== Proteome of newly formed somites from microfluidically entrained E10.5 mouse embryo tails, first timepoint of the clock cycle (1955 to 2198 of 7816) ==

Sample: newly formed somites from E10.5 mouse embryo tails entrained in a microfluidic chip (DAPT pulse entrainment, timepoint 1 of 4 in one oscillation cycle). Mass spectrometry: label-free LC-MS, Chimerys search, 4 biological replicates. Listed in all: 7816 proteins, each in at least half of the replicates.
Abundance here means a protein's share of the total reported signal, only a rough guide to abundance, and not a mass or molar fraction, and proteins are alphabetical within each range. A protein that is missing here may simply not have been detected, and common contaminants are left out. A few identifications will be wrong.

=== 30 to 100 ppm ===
Aamp (Angio-associated migratory protein)
Aarsd1 (Alanyl-tRNA editing protein Aarsd1)
Abi1 (Abl interactor 1)
Acbd3 (Acyl-Coenzyme A binding domain containing 3, isoform CRA_b)
Acsl3 (Fatty acid CoA ligase Acsl3)
Adam10 (Disintegrin and metalloproteinase domain-containing protein 10)
Ado (2-aminoethanethiol dioxygenase)
Adpgk (ADP-dependent glucokinase)
Aip (AH receptor-interacting protein)
Akap12 (A kinase (PRKA) anchor protein (Gravin) 12)
Akr1e2 (1,5-anhydro-D-fructose reductase)
Aldh16a1 (Aldehyde dehydrogenase family 16 member A1)
Anapc5 (Anaphase-promoting complex subunit 5)
Anapc7 (Anaphase-promoting complex subunit 7)
Arfgap3 (ADP-ribosylation factor GTPase-activating protein 3)
Arfip1 (Arfaptin-1)
Arhgap5 (Rho GTPase-activating protein 5)
Arhgef1 (Rho guanine nucleotide exchange factor 1)
Armc1 (Armadillo repeat-containing protein 1)
Armc10 (Armadillo repeat-containing protein 10)
Armc6 (Armadillo repeat-containing protein 6)
As3mt (Arsenite methyltransferase)
Aspscr1 (Tether containing UBX domain for GLUT4)
Atf1 (Cyclic AMP-dependent transcription factor ATF-1)
Atp1a2 (Sodium/potassium-transporting ATPase subunit alpha)
Atp6v1h (V-type proton ATPase subunit H)
Bccip (BRCA2 and CDKN1A-interacting protein)
Bckdha (2-oxoisovalerate dehydrogenase subunit alpha, mitochondrial)
Bpnt1 (3'(2'),5'-bisphosphate nucleotidase 1)
Brd3 (Bromodomain-containing protein 3)
Cadm1 (Cell adhesion molecule 1)
Camk2g (Putative uncharacterized protein)
Capns1 (Calpain small subunit 1)
Ccdc25 (Coiled-coil domain-containing protein 25)
Ccdc71 (Coiled-coil domain-containing protein 71)
Cdc40 (Pre-mRNA-processing factor 17)
Cdk6 (Cyclin-dependent kinase 6)
Cgnl1 (Cingulin-like protein 1)
Chd2 (Chromodomain-helicase-DNA-binding protein 2)
Chmp1a (Charged multivesicular body protein 1a)
Clip1 (CAP-Gly domain-containing linker protein 1)
Cmtr1 (Cap-specific mRNA (nucleoside-2'-O-)-methyltransferase 1)
Cnot9 (CCR4-NOT transcription complex subunit 9)
Cog2 (Conserved oligomeric Golgi complex subunit 2)
Cops7a (COP9 signalosome complex subunit 7a)
Cops8 (COP9 signalosome complex subunit 8)
Csnk1a1 (Casein kinase I isoform alpha)
Cstf2 (Cleavage stimulation factor subunit 2)
Ctc1 (CST complex subunit CTC1)
Ctdp1 (Putative uncharacterized protein)
Ctsz (Cathepsin Z)
Cwc22 (Pre-mRNA-splicing factor CWC22 homolog)
Dctn3 (Dynactin subunit 3)
Ddx56 (DEAD (Asp-Glu-Ala-Asp) box polypeptide 56)
Denr (Density-regulated protein)
Dhx37 (DEAH (Asp-Glu-Ala-His) box polypeptide 37)
Dlg5 (Disks large homolog 5)
Dock9 (Dedicator of cytokinesis protein 9)
Dvl2 (Segment polarity protein dishevelled homolog DVL-2)
Edc3 (Enhancer of mRNA-decapping protein 3)
Emc2 (MKIAA0103 protein)
Ensa (Alpha-endosulfine)
Eny2 (Transcription and mRNA export factor ENY2)
Ercc6l (DNA excision repair protein ERCC-6-like)
Etfdh (Electron transfer flavoprotein-ubiquinone oxidoreductase, mitochondrial)
Exosc1 (Exosome complex component CSL4)
Exosc8 (MKIAA4013 protein)
Faf1 (FAS-associated factor 1)
Faf2 (FAS-associated factor 2)
Farp1 (FERM, ARHGEF and pleckstrin domain-containing protein 1)
Frem2 (Fras1 related extracellular matrix protein 2)
Frg1 (Protein FRG1)
Gabpa (GA-binding protein alpha chain)
gag-pol (Putative gag-pol protein)
Gbf1 (Golgi-specific brefeldin A-resistance guanine nucleotide exchange factor 1)
Gcat (2-amino-3-ketobutyrate coenzyme A ligase, mitochondrial)
Gigyf2 (GRB10-interacting GYF protein 2)
Git1 (ARF GTPase-activating protein GIT1)
Gm10653 (Small ribosomal subunit protein uS5)
Gnaq (Guanine nucleotide-binding protein G(q) subunit alpha)
Gpc4 (Glypican-4)
Gpd2 (Glycerol-3-phosphate dehydrogenase, mitochondrial)
Gpsm1 (G-protein-signaling modulator 1)
Gpx4 (Glutathione peroxidase)
Gsr (Glutathione reductase, mitochondrial)
Hexim1 (Protein HEXIM1)
Hibadh (3-hydroxyisobutyrate dehydrogenase, mitochondrial)
Hmgn5 (High mobility group nucleosome-binding domain-containing protein 5)
Hspb1 (Hspb1 protein)
Imp4 (U3 small nucleolar ribonucleoprotein protein IMP4)
Incenp (Inner centromere protein)
Isoc1 (Isochorismatase domain-containing protein 1)
Itga5 (Integrin alpha-5)
Ivns1abp (Influenza virus NS1A-binding protein homolog)
Kdm1b (Lysine-specific histone demethylase 1B)
Kif20a (Kinesin-like protein KIF20A)
Kif23 (Kinesin-like protein KIF23)
Klc4 (Kinesin light chain 4)
Klhdc4 (Kelch domain containing 4, isoform CRA_a)
Knop1 (Lysine-rich nucleolar protein 1)
Kpna1 (Importin subunit alpha-5)
Lamp1 (Lysosomal membrane glycoprotein 1, isoform CRA_a)
Lamp2 (Lysosomal membrane glycoprotein 2, isoform CRA_a)
Llgl1 (Lethal(2) giant larvae protein homolog 1)
Lsg1 (Large subunit GTPase 1 homolog)
Lsm3 (U6 snRNA-associated Sm-like protein LSm3)
Lzic (Protein LZIC)
Lztfl1 (Leucine zipper transcription factor-like protein 1)
M6pr (Cation-dependent mannose-6-phosphate receptor)
Magi1 (Membrane-associated guanylate kinase, WW and PDZ domain-containing protein 1)
Map3k4 (Mitogen-activated protein kinase kinase kinase 4)
Map7d1 (MAP7 domain-containing protein 1)
Mapk14 (Mitogen-activated protein kinase 14)
mCG_120563 (MCG120563, isoform CRA_a)
Memo1 (Protein MEMO1)
Mepce (7SK snRNA methylphosphate capping enzyme)
Mix23 (Protein MIX23)
Mlh1 (DNA mismatch repair protein Mlh1)
Morc2a (ATPase MORC2A)
Mrpl11 (Large ribosomal subunit protein uL11m)
Mrpl12 (Large ribosomal subunit protein bL12m)
Mrps22 (Small ribosomal subunit protein mS22)
Mtcl2 (Microtubule cross-linking factor 2)
Mtor (Serine/threonine-protein kinase mTOR)
Mtpn (Myotrophin)
Myo5a (Unconventional myosin-Va)
Nae1 (NEDD8-activating enzyme E1 regulatory subunit)
Ncln (BOS complex subunit NCLN)
Ndufa7 (NADH dehydrogenase [ubiquinone] 1 alpha subcomplex subunit 7)
Ndufa9 (NADH dehydrogenase [ubiquinone] 1 alpha subcomplex subunit 9, mitochondrial)
Ndufab1 (Acyl carrier protein)
Ndufb4 (Ndufb4 protein)
Ndufb9 (NADH dehydrogenase [ubiquinone] 1 beta subcomplex subunit 9)
Nid1 (Nidogen-1)
Nit2 (Omega-amidase NIT2)
Nln (Neurolysin, mitochondrial)
Noc3l (Nucleolar complex protein 3 homolog)
Nol9 (Polynucleotide 5'-hydroxyl-kinase NOL9)
Nop10 (H/ACA ribonucleoprotein complex subunit 3)
Nploc4 (Nuclear protein localization protein 4 homolog)
Npm3 (Putative uncharacterized protein)
Nras (Nras protein)
Nt5c3b (7-methylguanosine phosphate-specific 5'-nucleotidase)
Nub1 (NEDD8 ultimate buster 1)
Nudt16l1 (Tudor-interacting repair regulator protein)
Nufip2 (FMR1-interacting protein NUFIP2)
Nup188 (Nucleoporin NUP188)
Nup62 (Putative uncharacterized protein)
Nxt1 (NTF2-related export protein 1)
Ociad1 (OCIA domain-containing protein 1)
Ogdhl (Ogdhl protein)
Osbp (Oxysterol-binding protein 1)
Osgep (Probable tRNA N6-adenosine threonylcarbamoyltransferase)
Pals2 (Membrane protein, palmitoylated 6 (MAGUK p55 subfamily member 6))
Pard3 (Par-3 (Partitioning defective 3) homolog (C. elegans))
Patz1 (POZ (BTB) and AT hook-containing zinc finger 1)
Pbk (Lymphokine-activated killer T-cell-originated protein kinase)
Pcnt (Pericentrin)
Pdcd6 (Programmed cell death protein 6)
Pdlim1 (PDZ and LIM domain protein 1)
Pdlim7 (PDZ and LIM domain protein 7)
Pex19 (Peroxisome biogenesis factor 19, isoform CRA_e)
Pgm2 (Phosphopentomutase)
Plod2 (Procollagen-lysine,2-oxoglutarate 5-dioxygenase 2)
Poglut1 (Protein O-glucosyltransferase 1)
Polr2h (DNA-directed RNA polymerases I, II, and III subunit RPABC3)
Ppfia1 (Liprin-alpha 1)
Ppp1r10 (Serine/threonine-protein phosphatase 1 regulatory subunit 10)
Ppp4r1 (Serine/threonine-protein phosphatase 4 regulatory subunit 1)
Prim1 (DNA primase small subunit)
Prkaca (cAMP-dependent protein kinase catalytic subunit alpha)
Prkar2b (cAMP-dependent protein kinase type II-beta regulatory subunit)
Prrc2b (Protein PRRC2B)
Ptbp3 (Polypyrimidine tract-binding protein 3)
Ptcd3 (Small ribosomal subunit protein mS39)
Ptn (Pleiotrophin)
Ptprf (Receptor-type tyrosine-protein phosphatase F)
Pus10 (tRNA pseudouridine synthase Pus10)
Pwp2 (Periodic tryptophan protein 2 homolog)
Pxn (Paxillin)
Qdpr (Dihydropteridine reductase)
Qki (KH domain-containing RNA-binding protein QKI)
Rab8b (RAB8B, member RAS oncogene family)
Rap1a (Rap1A-retro2)
Rap2c (Ras-related protein Rap-2c)
Rbm15b (Putative RNA-binding protein 15B)
Rbm19 (Probable RNA-binding protein 19)
Rbmx (RNA-binding motif protein, X chromosome)
Rbpj (Recombining binding protein suppressor of hairless)
Rexo4 (RNA exonuclease 4)
Rnaseh2b (Ribonuclease H2 subunit B)
Ror2 (Putative uncharacterized protein)
Rps27l (Small ribosomal subunit protein eS27-like)
Saal1 (Protein SAAL1)
Sacm1l (Phosphatidylinositol-3-phosphatase SAC1)
Safb2 (Scaffold attachment factor B2)
Sap130 (Histone deacetylase complex subunit SAP130)
Scpep1 (Retinoid-inducible serine carboxypeptidase)
Sdad1 (Protein SDA1 homolog)
Sec16a (Protein transport protein Sec16A)
Senp3 (Sentrin-specific protease 3)
Serpinb6a (Serine (or cysteine) peptidase inhibitor, clade B, member 6a)
Serpine2 (Glia-derived nexin)
Setd2 (Histone-lysine N-methyltransferase SETD2)
Sh3bp1 (SH3 domain-binding protein 1)
Sirt1 (Sir2alpha)
Slc12a7 (Solute carrier family 12 member 7)
Slc16a1 (Monocarboxylate transporter 1)
Slc4a1ap (Solute carrier family 4 (anion exchanger), member 1, adaptor protein)
Smarcc2 (SWI/SNF complex subunit SMARCC2)
Smoc1 (SPARC-related modular calcium-binding protein 1)
Snap23 (Synaptosomal-associated protein)
Spin1 (Spindlin-1)
Srp9 (Signal recognition particle 9 kDa protein)
Srpk1 (SRSF protein kinase 1)
Ssu72 (RNA polymerase II subunit A C-terminal domain phosphatase SSU72)
Strn (Striatin)
Tcf12 (Transcription factor 12)
Tdrd3 (Tudor domain-containing protein 3)
Tes (Putative uncharacterized protein)
Tex10 (Testis-expressed protein 10)
Thoc7 (THO complex subunit 7 homolog)
Tiprl (TIP41-like protein)
Tlk2 (Serine/threonine-protein kinase tousled-like 2)
Top3b (DNA topoisomerase 3-beta-1)
Topbp1 (DNA topoisomerase 2-binding protein 1)
Trmt1l (RIKEN cDNA 1190005F20, isoform CRA_a)
Tubgcp2 (Gamma-tubulin complex component)
Twf2 (Twinfilin-2)
Txndc9 (Thioredoxin domain-containing protein 9)
Ubl5 (Ubiquitin-like protein 5)
Ubqln4 (Ubiquilin-4)
Ugdh (UDP-glucose 6-dehydrogenase)
Uqcr10 (Putative uncharacterized protein)
Utp6 (U3 small nucleolar RNA-associated protein 6 homolog)
Vwa5a (von Willebrand factor A domain-containing protein 5A)
Wdr48 (WD repeat-containing protein 48)
Wnk1 (Serine/threonine-protein kinase WNK1)
Yap1 (Transcriptional coactivator YAP1)
Yars2 (Tyrosine--tRNA ligase, mitochondrial)
Ythdf1 (YTH domain family 1, isoform CRA_a)
Zc3h14 (Zinc finger CCCH domain-containing protein 14)
Zc3h7b (Zinc finger CCCH type-containing 7B)
Zc3hc1 (Zinc finger C3HC-type protein 1)